== Mitochondrial import inner membrane translocase subunit TIM50 (Tc00.1047053509937.39), Trypanosoma cruzi [Q4DSR0] ==

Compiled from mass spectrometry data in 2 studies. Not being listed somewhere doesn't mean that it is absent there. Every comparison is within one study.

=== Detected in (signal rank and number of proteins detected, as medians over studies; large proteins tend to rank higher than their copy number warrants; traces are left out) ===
- epimastigotes | #1600 of 7500 (1 study)
- amastigotes | #1500 of 4700 (1 study)
- cultured cells | #960 of 1900 (1 study)
- cultured cells | #1000 of 1900 (1 study)
- trypomastigotes | #1500 of 3400 (1 study)